Title: Serine/threonine-protein phosphatase PP1 (pph-3) in Neurospora crassa

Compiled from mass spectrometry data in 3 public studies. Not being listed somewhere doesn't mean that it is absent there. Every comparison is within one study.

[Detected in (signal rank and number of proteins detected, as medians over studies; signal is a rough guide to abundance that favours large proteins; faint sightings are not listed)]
- conidia  no. 500 of 3600 (1 study)
- cultured cells  no. 490 of 3200 (2 studies, 490 to 500)
- mycelium  no. 600 of 3600 (1 study)